Proteome of TMN-selected Escherichia coli Ec223 variant 5 grown as biofilm without biocide [1-494 of 2471]

This is a variant isolated from biofilms of E. coli strain Ec223 that had been exposed to the cationic amine biocide TMN for about a month. The study links such adaptation to changes in lipopolysaccharide synthesis and to cross-resistance to rifampicin. The variant was grown as a 72 h biofilm in diluted tryptic soy broth and then held 24 h at 20 °C in fresh medium without biocide before whole-cell lysis.

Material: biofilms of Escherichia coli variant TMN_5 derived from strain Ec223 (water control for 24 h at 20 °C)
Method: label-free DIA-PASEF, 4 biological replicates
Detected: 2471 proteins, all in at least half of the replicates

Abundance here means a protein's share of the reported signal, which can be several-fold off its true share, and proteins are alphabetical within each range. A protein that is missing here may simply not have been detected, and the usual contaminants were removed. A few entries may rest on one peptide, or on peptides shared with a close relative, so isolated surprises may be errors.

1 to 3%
gene name	name
cspA	Cold shock protein CspA
hupA	DNA-binding protein HU-alpha
ompA	Outer membrane protein A
rpsP	Small ribosomal subunit protein bS16

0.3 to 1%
symbol	protein name
aceE	Pyruvate dehydrogenase E1 component
adhE	Bifunctional aldehyde-alcohol dehydrogenase AdhE
adk	Adenylate kinase
aspA	Aspartate ammonia-lyase
atpA	ATP synthase subunit alpha
atpD	ATP synthase subunit beta
crr	PTS system glucose-specific EIIA component
cspC	Cold shock-like protein CspC
cspE	Cold shock-like protein CspE
eno	Enolase
fbaA	Fructose-bisphosphate aldolase class 2
fliC	Flagellin
frr	Ribosome-recycling factor
fusA	Elongation factor G
gadA	Glutamate decarboxylase alpha
gadC	Glutamate/gamma-aminobutyrate antiporter
galU	UTP--glucose-1-phosphate uridylyltransferase
gapA	Glyceraldehyde-3-phosphate dehydrogenase A
gpmA	2,3-bisphosphoglycerate-dependent phosphoglycerate mutase
groEL	Chaperonin GroEL
hns	DNA-binding protein H-NS
icd	Isocitrate dehydrogenase [NADP]
ihfB	Integration host factor subunit beta
kbp	Potassium binding protein Kbp
mdh	Malate dehydrogenase
ndk	Nucleoside diphosphate kinase
ompX	Outer membrane protein X
osmY	Osmotically-inducible protein Y
pflB	Formate acetyltransferase 1
pgk	Phosphoglycerate kinase
pnp	Polyribonucleotide nucleotidyltransferase
rplA	Large ribosomal subunit protein uL1
rplB	Large ribosomal subunit protein uL2
rplC	Large ribosomal subunit protein uL3
rplD	Large ribosomal subunit protein uL4
rplE	Large ribosomal subunit protein uL5
rplF	Large ribosomal subunit protein uL6
rplI	Large ribosomal subunit protein bL9
rplJ	Large ribosomal subunit protein uL10
rplK	Large ribosomal subunit protein uL11
rplL	Large ribosomal subunit protein bL12
rplO	Large ribosomal subunit protein uL15
rplQ	Large ribosomal subunit protein bL17
rplU	Large ribosomal subunit protein bL21
rplX	Large ribosomal subunit protein uL24
rplY	Large ribosomal subunit protein bL25
rpmD	Large ribosomal subunit protein uL30
rpoB	DNA-directed RNA polymerase subunit beta
rpoC	DNA-directed RNA polymerase subunit beta'
rpsA	Small ribosomal subunit protein bS1
rpsB	Small ribosomal subunit protein uS2
rpsC	Small ribosomal subunit protein uS3
rpsD	Small ribosomal subunit protein uS4
rpsE	Small ribosomal subunit protein uS5
rpsF	Small ribosomal subunit protein bS6
rpsG	Small ribosomal subunit protein uS7
rpsI	Small ribosomal subunit protein uS9
rpsJ	Small ribosomal subunit protein uS10
rpsM	Small ribosomal subunit protein uS13
rpsR	Small ribosomal subunit protein bS18
rpsT	Small ribosomal subunit protein bS20
rpsU	Small ribosomal subunit protein bS21
skp	Chaperone protein Skp
sra	Stationary-phase-induced ribosome-associated protein
tig	Trigger factor
tufA/tufB	Elongation factor Tu 1
yahO	Uncharacterized protein YahO
ycaC	Probable hydrolase YcaC
yjbJ	UPF0337 protein YjbJ
yqjD	Uncharacterized protein YqjD

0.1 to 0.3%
gene	description
accB	Biotin carboxyl carrier protein of acetyl-CoA carboxylase
accC	Biotin carboxylase
aceA	Isocitrate lyase
aceF	Dihydrolipoyllysine-residue acetyltransferase component of pyruvate dehydrogenase complex
ackA	Acetate kinase
acnB	Aconitate hydratase B
acpP	Acyl carrier protein
acs	Acetyl-coenzyme A synthetase
adhP	Alcohol dehydrogenase, propanol-preferring
ahpC	Alkyl hydroperoxide reductase C
arcA	Aerobic respiration control protein ArcA
argT	Lysine/arginine/ornithine-binding periplasmic protein
asnS	Asparagine--tRNA ligase
aspC	Aspartate aminotransferase
astC	Succinylornithine transaminase
atpG	ATP synthase gamma chain
bfr	Bacterioferritin
bipA	Large ribosomal subunit assembly factor BipA
carA	Carbamoyl phosphate synthase small chain
carB	Carbamoyl phosphate synthase large chain
chrR	Quinone reductase
clpB	Chaperone protein ClpB
crl	Sigma factor-binding protein Crl
csgG	Curli production assembly/transport component CsgG
cydA	Cytochrome bd-I ubiquinol oxidase subunit 1
cysK	Cysteine synthase A
deaD	ATP-dependent RNA helicase DeaD
degQ	Periplasmic pH-dependent serine endoprotease DegQ
deoB	Phosphopentomutase
deoC	Deoxyribose-phosphate aldolase
deoD	Purine nucleoside phosphorylase DeoD-type
dkgA	Methylglyoxal reductase DkgA
dnaK	Chaperone protein DnaK
dppA	Dipeptide-binding protein
dps	DNA protection during starvation protein
ecnB	Entericidin B
efp	Elongation factor P
elaB	Protein ElaB
fabF	3-oxoacyl-[acyl-carrier-protein] synthase 2
fabI	Enoyl-[acyl-carrier-protein] reductase [NADH] FabI
fadL	Long-chain fatty acid transport protein
fklB	FKBP-type 22 kDa peptidyl-prolyl cis-trans isomerase
fkpA	FKBP-type peptidyl-prolyl cis-trans isomerase FkpA
frdB	Fumarate reductase iron-sulfur subunit
fruA	PTS system fructose-specific EIIB'BC component
fruK	1-phosphofructokinase
ftsH	ATP-dependent zinc metalloprotease FtsH
fur	Ferric uptake regulation protein
gabT	4-aminobutyrate aminotransferase GabT
galF	UTP--glucose-1-phosphate uridylyltransferase
glnB	Nitrogen regulatory protein P-II 1
gltA	Citrate synthase
gltI	Glutamate/aspartate import solute-binding protein
glyA	Serine hydroxymethyltransferase
gmhA	Phosphoheptose isomerase
gnd	6-phosphogluconate dehydrogenase, decarboxylating
gpmI	2,3-bisphosphoglycerate-independent phosphoglycerate mutase
gpt	Xanthine-guanine phosphoribosyltransferase
groES	Co-chaperonin GroES
grxC	Glutaredoxin 3
guaB	Inosine-5'-monophosphate dehydrogenase
hflC	Modulator of FtsH protease HflC
hldD	ADP-L-glycero-D-manno-heptose-6-epimerase
hslU	ATP-dependent protease ATPase subunit HslU
htpG	Chaperone protein HtpG
ihfA	Integration host factor subunit alpha
infB	Translation initiation factor IF-2
kbl	2-amino-3-ketobutyrate coenzyme A ligase
lon	Lon protease
lpdA	Dihydrolipoyl dehydrogenase
lpp	Major outer membrane lipoprotein Lpp
lptA	Lipopolysaccharide export system protein LptA
lrp	Leucine-responsive regulatory protein
luxS	S-ribosylhomocysteine lyase
lysS	Lysine--tRNA ligase
manX	PTS system mannose-specific EIIAB component
metK	S-adenosylmethionine synthase
mglB	D-galactose/methyl-galactoside binding periplasmic protein MglB
minD	Septum site-determining protein MinD
mreB	Cell shape-determining protein MreB
narY	Respiratory nitrate reductase 2 beta chain
nmpC	Putative outer membrane porin protein NmpC
nusB	Transcription antitermination protein NusB
nusG	Transcription termination/antitermination protein NusG
ompC	Outer membrane porin C
ompF	Outer membrane porin F
ompW	Outer membrane protein W
oppA	Periplasmic oligopeptide-binding protein OppA
osmC	Peroxiredoxin OsmC
pckA	Phosphoenolpyruvate carboxykinase (ATP)
pepD	Cytosol non-specific dipeptidase
pfkA	ATP-dependent 6-phosphofructokinase isozyme 1
ppa	Inorganic pyrophosphatase
prs	Ribose-phosphate pyrophosphokinase
pta	Phosphate acetyltransferase
ptsI	Phosphoenolpyruvate-protein phosphotransferase
purA	Adenylosuccinate synthetase
purC	Phosphoribosylaminoimidazole-succinocarboxamide synthase
purD	Phosphoribosylamine--glycine ligase
purH	Bifunctional purine biosynthesis protein PurH
pykA	Pyruvate kinase II
pykF	Pyruvate kinase I
qorA	Quinone oxidoreductase 1
rbsB	Ribose import binding protein RbsB
recA	Protein RecA
rho	Transcription termination factor Rho
ridA	2-iminobutanoate/2-iminopropanoate deaminase
rplM	Large ribosomal subunit protein uL13
rplN	Large ribosomal subunit protein uL14
rplR	Large ribosomal subunit protein uL18
rplS	Large ribosomal subunit protein bL19
rplT	Large ribosomal subunit protein bL20
rplV	Large ribosomal subunit protein uL22
rpmB	Large ribosomal subunit protein bL28
rpmF	Large ribosomal subunit protein bL32
rpmG	Large ribosomal subunit protein bL33
rpoA	DNA-directed RNA polymerase subunit alpha
rpsH	Small ribosomal subunit protein uS8
rpsK	Small ribosomal subunit protein uS11
rpsL	Small ribosomal subunit protein uS12
rpsN	Small ribosomal subunit protein uS14
rpsO	Small ribosomal subunit protein uS15
rraA	Regulator of ribonuclease activity A
rraB	Regulator of ribonuclease activity B
sdhA	Succinate dehydrogenase flavoprotein subunit
sodA	Superoxide dismutase [Mn]
ssb	Single-stranded DNA-binding protein
sspA	Stringent starvation protein A
sucB	Dihydrolipoyllysine-residue succinyltransferase component of 2-oxoglutarate dehydrogenase complex
sucC	Succinate--CoA ligase [ADP-forming] subunit beta
sucD	Succinate--CoA ligase [ADP-forming] subunit alpha
talB	Transaldolase B
tdh	L-threonine 3-dehydrogenase
thrS	Threonine--tRNA ligase
tnaA	Tryptophanase
tpiA	Triosephosphate isomerase
tpx	Thiol peroxidase
trxA	Thioredoxin 1
tsf	Elongation factor Ts
upp	Uracil phosphoribosyltransferase
uspF	Universal stress protein F
uspG	Universal stress protein UP12
wrbA	NAD(P)H dehydrogenase (quinone)
yaeH	UPF0325 protein YaeH
yajC	Sec translocon accessory complex subunit YajC
ybgS	Uncharacterized protein YbgS
yccU	Uncharacterized protein YccU
ychF	Ribosome-binding ATPase YchF
yciF	Protein YciF
ydcL	Uncharacterized lipoprotein YdcL
ydgH	Protein YdgH
yeaG	Serine/threonine kinase YeaG
yebF	Protein YebF
yfcZ	UPF0381 protein YfcZ
yfiF	Uncharacterized tRNA/rRNA methyltransferase YfiF
ygaM	Uncharacterized protein YgaM
ygiW	Protein YgiW
yhbY	RNA-binding protein YhbY
yiaF	Uncharacterized protein YiaF
yihI	Der GTPase-activating protein YihI
yjdN	Protein YjdN

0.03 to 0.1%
gene	name
accD	Acetyl-coenzyme A carboxylase carboxyl transferase subunit beta
aceB	Malate synthase A
acrA	Multidrug efflux pump subunit AcrA
actP	Cation/acetate symporter ActP
acuI	Probable acrylyl-CoA reductase AcuI
agp	Glucose-1-phosphatase
ahr	Aldehyde reductase Ahr
alaS	Alanine--tRNA ligase
aldB	Aldehyde dehydrogenase B
amyA	Cytoplasmic alpha-amylase
aroK	Shikimate kinase 1
asd	Aspartate-semialdehyde dehydrogenase
aspS	Aspartate--tRNA ligase
astD	N-succinylglutamate 5-semialdehyde dehydrogenase
atpF	ATP synthase subunit b
bamA	Outer membrane protein assembly factor BamA
bamB	Outer membrane protein assembly factor BamB
bamC	Outer membrane protein assembly factor BamC
bamD	Outer membrane protein assembly factor BamD
bcp	Peroxiredoxin Bcp
bcsB	Cyclic di-GMP-binding protein
blc	Outer membrane lipoprotein Blc
btuE	Thioredoxin/glutathione peroxidase BtuE
clpA	ATP-dependent Clp protease ATP-binding subunit ClpA
clpX	ATP-dependent Clp protease ATP-binding subunit ClpX
crp	DNA-binding transcriptional dual regulator CRP
csgD	CsgBAC operon transcriptional regulatory protein
cspB	Cold shock-like protein CspB
cydB	Cytochrome bd-I ubiquinol oxidase subunit 2
cyoA	Cytochrome bo(3) ubiquinol oxidase subunit 2
cysQ	3'(2'),5'-bisphosphate nucleotidase CysQ
cysS	Cysteine--tRNA ligase
dacA	D-alanyl-D-alanine carboxypeptidase DacA
dacC	D-alanyl-D-alanine carboxypeptidase DacC
dapA	4-hydroxy-tetrahydrodipicolinate synthase
dapD	2,3,4,5-tetrahydropyridine-2,6-dicarboxylate N-succinyltransferase
dcrB	Inner membrane lipoprotein DcrB
degP	Periplasmic serine endoprotease DegP
deoA	Thymidine phosphorylase
der	GTPase Der
dhaL	PEP-dependent dihydroxyacetone kinase, ADP-binding subunit DhaL
dmsA	Dimethyl sulfoxide reductase DmsA
dnaJ	Chaperone protein DnaJ
dolP	Outer membrane lipoprotein DolP
dsbA	Thiol:disulfide interchange protein DsbA
eda	KHG/KDPG aldolase
ettA	Energy-dependent translational throttle protein EttA
fabA	3-hydroxydecanoyl-[acyl-carrier-protein] dehydratase
fabB	3-oxoacyl-[acyl-carrier-protein] synthase 1
fabG	3-oxoacyl-[acyl-carrier-protein] reductase FabG
fabH	Beta-ketoacyl-[acyl-carrier-protein] synthase III
fadR	Fatty acid metabolism regulator protein
fbaB	Fructose-bisphosphate aldolase class 1
fbp	Fructose-1,6-bisphosphatase class 1
fic	Probable protein adenylyltransferase Fic
fldA	Flavodoxin 1
folA	Dihydrofolate reductase
folD	Bifunctional protein FolD
frdA	Fumarate reductase flavoprotein subunit
fruB	Multiphosphoryl transfer protein
ftsZ	Cell division protein FtsZ
gcd	Quinoprotein glucose dehydrogenase
gcvT	Aminomethyltransferase
ggt	Glutathione hydrolase proenzyme
glaH	Glutarate 2-hydroxylase
glcB	Malate synthase G
gldA	Glycerol dehydrogenase
glgA	Glycogen synthase
glmS	Glutamine--fructose-6-phosphate aminotransferase [isomerizing]
glnA	Glutamine synthetase
glnH	Glutamine-binding periplasmic protein
glpK	Glycerol kinase
gltX	Glutamate--tRNA ligase
glyS	Glycine--tRNA ligase beta subunit
grcA	Autonomous glycyl radical cofactor
greA	Transcription elongation factor GreA
grpE	Protein GrpE
grxB	Glutaredoxin 2
gstB	Glutathione S-transferase GstB
guaA	GMP synthase [glutamine-hydrolyzing]
gyrA	DNA gyrase subunit A
gyrB	DNA gyrase subunit B
hchA	Protein/nucleic acid deglycase 1
hdeB	Acid stress chaperone HdeB
hemL	Glutamate-1-semialdehyde 2,1-aminomutase
hemX	Protein HemX
hflK	Modulator of FtsH protease HflK
hfq	RNA-binding protein Hfq
hinT	Purine nucleoside phosphoramidase
hisS	Histidine--tRNA ligase
hldE	Bifunctional protein HldE
hslV	ATP-dependent protease subunit HslV
hupB	DNA-binding protein HU-beta
ileS	Isoleucine--tRNA ligase
infC	Translation initiation factor IF-3
iscS	Cysteine desulfurase IscS
iscU	Iron-sulfur cluster assembly scaffold protein IscU
katE	Catalase HPII
katG	Catalase-peroxidase
kdsA	2-dehydro-3-deoxyphosphooctonate aldolase
ldhA	D-lactate dehydrogenase
lepA	Elongation factor 4
lepB	Signal peptidase I
leuS	Leucine--tRNA ligase
lolA	Outer-membrane lipoprotein carrier protein
lpxA	Acyl-[acyl-carrier-protein]--UDP-N-acetylglucosamine O-acyltransferase
lsrG	(4S)-4-hydroxy-5-phosphonooxypentane-2,3-dione isomerase
maeB	NADP-dependent malic enzyme
malP	Maltodextrin phosphorylase
manY	PTS system mannose-specific EIIC component
manZ	PTS system mannose-specific EIID component
maoP	Macrodomain Ori protein
melA	Alpha-galactosidase
menB	1,4-dihydroxy-2-naphthoyl-CoA synthase
metG	Methionine--tRNA ligase
metH	Methionine synthase
metQ	D-methionine-binding lipoprotein MetQ
mlaC	Intermembrane phospholipid transport system binding protein MlaC
moaB	Molybdenum cofactor biosynthesis protein B
mog	Molybdopterin adenylyltransferase
mscL	Large-conductance mechanosensitive channel
msrA	Peptide methionine sulfoxide reductase MsrA
mtlA	PTS system mannitol-specific EIICBA component
nagB	Glucosamine-6-phosphate deaminase
nagE	PTS system N-acetylglucosamine-specific EIICBA component
narZ	Respiratory nitrate reductase 2 alpha chain
nfuA	Fe/S biogenesis protein NfuA
nrdA	Ribonucleoside-diphosphate reductase 1 subunit alpha
nrdB	Ribonucleoside-diphosphate reductase 1 subunit beta
nuoC	NADH-quinone oxidoreductase subunit C/D
nuoG	NADH-quinone oxidoreductase subunit G
nuoH	NADH-quinone oxidoreductase subunit H
nuoI	NADH-quinone oxidoreductase subunit I
nusA	Transcription termination/antitermination protein NusA
ompR	DNA-binding dual transcriptional regulator OmpR
osmE	Osmotically-inducible putative lipoprotein OsmE
patD	Gamma-aminobutyraldehyde dehydrogenase
pdxI	Pyridoxine 4-dehydrogenase
pepB	Peptidase B
pepN	Aminopeptidase N
pepQ	Xaa-Pro dipeptidase
pflA	Pyruvate formate-lyase 1-activating enzyme
pgi	Glucose-6-phosphate isomerase
pgl	6-phosphogluconolactonase
pgm	Phosphoglucomutase
pheS	Phenylalanine--tRNA ligase alpha subunit
pheT	Phenylalanine--tRNA ligase beta subunit
phoP	Transcriptional regulatory protein PhoP
ppc	Phosphoenolpyruvate carboxylase
ppiB	Peptidyl-prolyl cis-trans isomerase B
ppiD	Periplasmic chaperone PpiD
ppnP	Pyrimidine/purine nucleoside phosphorylase
ppsA	Phosphoenolpyruvate synthase
prc	Tail-specific protease
prlC	Oligopeptidase A
prmB	Ribosomal protein uL3 glutamine methyltransferase
proQ	RNA chaperone ProQ
proS	Proline--tRNA ligase
psd	Phosphatidylserine decarboxylase proenzyme
psiF	Phosphate starvation-inducible protein PsiF
ptsG	PTS system glucose-specific EIICB component
ptsH	Phosphocarrier protein HPr
purB	Adenylosuccinate lyase
purE	N5-carboxyaminoimidazole ribonucleotide mutase
purF	Amidophosphoribosyltransferase
purL	Phosphoribosylformylglycinamidine synthase
purM	Phosphoribosylformylglycinamidine cyclo-ligase
purT	Formate-dependent phosphoribosylglycinamide formyltransferase
putA	Bifunctional protein PutA
pyrB	Aspartate carbamoyltransferase catalytic subunit
pyrC	Dihydroorotase
pyrD	Dihydroorotate dehydrogenase (quinone)
pyrG	CTP synthase
pyrI	Aspartate carbamoyltransferase regulatory chain
rbfA	30S ribosome-binding factor
rcsB	Transcriptional regulatory protein RcsB
rcsF	Outer membrane lipoprotein RcsF
rdgC	Recombination-associated protein RdgC
rhlB	ATP-dependent RNA helicase RhlB
rhlE	ATP-dependent RNA helicase RhlE
ribB	3,4-dihydroxy-2-butanone 4-phosphate synthase
rimP	Ribosome maturation factor RimP
rmf	Ribosome modulation factor
rne	Ribonuclease E
rnr	Ribonuclease R
rpiA	Ribose-5-phosphate isomerase A
rplP	Large ribosomal subunit protein uL16
rplW	Large ribosomal subunit protein uL23
rpmA	Large ribosomal subunit protein bL27
rpmE	Large ribosomal subunit protein bL31
rpoD	RNA polymerase sigma factor RpoD
rpsS	Small ribosomal subunit protein uS19
rsfS	Ribosomal silencing factor RsfS
rsmC	Ribosomal RNA small subunit methyltransferase C
sdaA	L-serine dehydratase 1
sdhB	Succinate dehydrogenase iron-sulfur subunit
secD	Protein translocase subunit SecD
serA	D-3-phosphoglycerate dehydrogenase
serC	Phosphoserine aminotransferase
serS	Serine--tRNA ligase
slp	Outer membrane protein Slp
slyD	FKBP-type peptidyl-prolyl cis-trans isomerase SlyD
sodB	Superoxide dismutase [Fe]
speA	Biosynthetic arginine decarboxylase
spy	Periplasmic chaperone Spy
srmB	ATP-dependent RNA helicase SrmB
sucA	2-oxoglutarate dehydrogenase E1 component
suhB	Nus factor SuhB
surA	Chaperone SurA
talA	Transaldolase A
tcyJ	L-cystine-binding protein TcyJ
tktA	Transketolase 1
tktB	Transketolase 2
tolB	Tol-Pal system protein TolB
topA	DNA topoisomerase 1
trpS	Tryptophan--tRNA ligase
udp	Uridine phosphorylase
uspE	Universal stress protein E
uxaC	Uronate isomerase
valS	Valine--tRNA ligase
yahK	Aldehyde reductase YahK
yajO	1-deoxyxylulose-5-phosphate synthase YajO
yajQ	Nucleotide-binding protein YajQ
ybaA	Uncharacterized protein YbaA
ybeL	Uncharacterized protein YbeL
ybjP	Uncharacterized lipoprotein YbjP
ycaO	Ribosomal protein S12 methylthiotransferase accessory factor YcaO
yccJ	Uncharacterized protein YccJ
yceD	Large ribosomal RNA subunit accumulation protein YceD
ycfP	UPF0227 protein YcfP
yciE	Protein YciE
yciI	Protein YciI
yciN	Protein YciN
yciO	Uncharacterized protein YciO
ydcS	Bifunctional polyhydroxybutyrate synthase / ABC transporter periplasmic binding protein
ydgJ	Uncharacterized oxidoreductase YdgJ
ydhF	Oxidoreductase YdhF
yeaD	Putative glucose-6-phosphate 1-epimerase
yecD	Isochorismatase family protein YecD
yegP	UPF0339 protein YegP
yggE	Uncharacterized protein YggE
yhbO	Protein/nucleic acid deglycase 2
yhdW	Putative amino-acid ABC transporter-binding protein YhdW
yibF	Uncharacterized GST-like protein YibF
yicC	Endoribonuclease YicC
yiiM	Protein YiiM
yjbR	Uncharacterized protein YjbR
yjcH	Inner membrane protein YjcH
yjdI	Uncharacterized protein YjdI
yjdM	Protein YjdM
yjgH	RutC family protein YjgH
yjgR	Uncharacterized protein YjgR
ynhG	Probable L,D-transpeptidase YnhG
yoaC	Uncharacterized protein YoaC
ypfH	Esterase YpfH
yrdA	Protein YrdA
ytfQ	Galactofuranose-binding protein YtfQ
zapG	Z-ring associated protein G
zwf	Glucose-6-phosphate 1-dehydrogenase

Cold shock protein CspA tops the list, followed by ribosomal protein bS16, HU-alpha and OmpA, a profile consistent with growth at 20 °C. Flagellin and the fermentative enzymes pyruvate formate-lyase (pflB) and AdhE are also abundant, the latter suggesting oxygen limitation inside the biofilm.